PF3D7_1228300 non-specific serine/threonine protein kinase, Plasmodium falciparum

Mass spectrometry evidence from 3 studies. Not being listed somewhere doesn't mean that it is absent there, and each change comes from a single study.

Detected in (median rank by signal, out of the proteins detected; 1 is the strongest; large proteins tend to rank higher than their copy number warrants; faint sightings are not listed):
- gametocytes; rank 2200 of 4300 (1 study)
- cultured cells; rank 2400 of 3900 (2 studies, 2300 to 2500)
- asexual blood stage (Plasmodium falciparum with Homo sapiens); rank 3100 of 5900 (1 study)

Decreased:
- GD1 knockout vs wild type, day 5, in Plasmodium falciparum gametocytes in cultured human red blood cells: 2.1x (n=5)
- DPL deletion vs wild type, day 6, in Plasmodium falciparum IGP2 gametocytes in cultured human red blood cells: 4.3x (n=4)
- DPL deletion vs wild type, day 9, in Plasmodium falciparum IGP2 gametocytes in cultured human red blood cells: 7x (n=4)
- DPL deletion vs wild type, day 12, in Plasmodium falciparum IGP2 gametocytes in cultured human red blood cells: 8.9x (n=4)